**Proteins in large extracellular vesicles (microparticles) from human SW620 colorectal cancer cells (1 to 313 of 1252)**

Large extracellular vesicles, or microparticles, bud from the plasma membrane. They were pelleted from the culture medium of SW620 cells, a colorectal adenocarcinoma line from a lymph-node metastasis, at moderate centrifugal force. They were then purified by density separation.

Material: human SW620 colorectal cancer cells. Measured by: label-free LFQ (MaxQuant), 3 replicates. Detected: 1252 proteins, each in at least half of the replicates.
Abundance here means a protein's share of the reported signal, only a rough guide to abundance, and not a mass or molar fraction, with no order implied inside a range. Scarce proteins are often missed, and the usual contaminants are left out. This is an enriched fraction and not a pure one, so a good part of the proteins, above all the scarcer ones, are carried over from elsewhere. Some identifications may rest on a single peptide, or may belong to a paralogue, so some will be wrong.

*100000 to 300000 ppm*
ACTG1

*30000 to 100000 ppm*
ACTN4

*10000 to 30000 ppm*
ACTN1
ANXA2
CFL1
ENO1
GAPDH
IQGAP1
LCP1
MSN
PGK1
PKM

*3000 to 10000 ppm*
ACTR2
ACTR3
ALDOA
ARPC2
ARPC4-TTLL3
ATP1A1
CLIC1
CTNNA1
CTNNB1
CTNND1
CYFIP1
EEF1A1
EHD1
EHD4
EZR
FLNA
FLNB
GNAI2
GNB1
GSTP1
HSP90AA1
HSP90AB1
HSPA8
ITGA6
ITGB4
LDHA
LDHB
MYH9
MYO1B
MYO1C
NIBAN2
PFN1
PLS3
PPIA
SLC1A5
SLC2A1
SLC3A2
TPI1
TUBA1B
TUBB4B
VIL1
WDR1
YWHAE
YWHAZ

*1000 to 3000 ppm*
AHCY
ANXA5
ARF1
ARF4
ARF6
ARHGDIA
ARPC1B
ARPC3
ATP1B3
BSG
CALM2
CAPZA1
CAPZB
CD9
CDC42
CDCP1
CLIC4
CLTC
CNP
CORO1C
DSTN
DYNC1H1
EEF2
EPB41L2
EPCAM
EPHA2
EPS8L2
FASN
FSCN1
GDI2
GNA13
GNAI3
GNAS
GNB2
GPI
HLA-A
ITGB1
KRAS
LASP1
LCK
LGALS1
MYH10
MYL6
MYO18A
MYO1D
NCKAP1
NHERF1
NME1-NME2
PAICS
PARK7
PGAM1
PLS1
PPP1CA
PRDX1
PRDX6
RAB11B
RAC1
RALB
RAP1B
RDX
RHOA
RPS27A
S100A10
S100A4
SLC16A3
SPTAN1
SPTBN1
TAGLN2
TLN1
TPM3
TPM4
TUBB
UBA1
YWHAB
YWHAG

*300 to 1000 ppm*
AARS1
ACAT2
ACLY
ACSL4
ADGRE5
AFDN
AHCYL1
AHNAK
AKR1A1
ALDOC
ANO1
ANXA3
ANXA4
AP2B1
ARPC1A
ARPC5
ARPC5L
ATIC
ATP1B1
BAIAP2
CAB39
CAD
CAND1
CAP1
CAPZA2
CASK
CCT2
CCT3
CCT4
CCT5
CCT6A
CCT7
CCT8
CD81
CDK1
CNN2
CNN3
CORO1B
CSE1L
CSRP1
CTTN
CYRIB
DBN1
DBNL
DDAH2
DIP2B
DLG1
DLG3
DNM2
DOCK9
DPYSL2
EEF1G
EIF4A1
EIF5A
EPB41
EPS8
FABP5
FKBP4
FLOT1
FYN
GANAB
GARS1
GNAQ
GRB2
GSTO1
H2AC20
H4C1
HNRNPA1
HNRNPA2B1
HPRT1
HSP90AB2P
HSP90B1
HSPA1B
HSPA5
HSPB1
IDH1
IPO5
ITGA2
ITGAV
JUP
KPNB1
KRT18
KRT19
LGALS3
LIN7C
LLGL2
MARCKS
MARCKSL1
MDH1
MDH2
MIF
MTHFD1
MYL12A
MYO6
NAP1L1
NDRG1
NQO1
OLA1
PACSIN2
PACSIN3
PDCD10
PDCD6IP
PDIA3
PEBP1
PGD
PHYHIPL
PKP3
PLEC
PLP2
PLXNB2
PNP
PPA1
PPFIBP1
PPP2R1A
PRDX2
PRDX5
PSAT1
PTK7
PYGL
RAB10
RAB1A
RAB5C
RAB6A
RAB7A
RACK1
RALA
RAN
RAP2B
RASA3
RBP1
RHOG
RP2
RPL4
RPS3
RPSA
RRAS
S100A11
S100A6
SCRIB
SEPTIN2
SEPTIN7
SEPTIN9
SFN
SLC12A2
SLC16A1
SLC4A7
SLC7A5
SOD1
STIP1
STK24
STXBP3
TARS1
TCP1
TFRC
TKT
TNIK
TNS3
TUBB2B
TWF1
TWF2
TXN
UBE2V1
VASP
VAT1
VCL
VCP
WASF2
YWHAH
YWHAQ

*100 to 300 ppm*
BAIAP2L1
CDH1
GMDS
HSPA4
IPO7
NPEPPS
NUTF2
PABPC1
PCBP2
PFKP
SNAP23
TPT1
TUBB8

Cytoplasmic actin is by far the leading protein, followed by actin-binding and cortical proteins such as alpha-actinin-4, moesin, cofilin, IQGAP1, plastin-2 and villin-1. Arp2/3 subunits, catenins and integrins also rank high, consistent with vesicles budding from actin-rich surface membrane.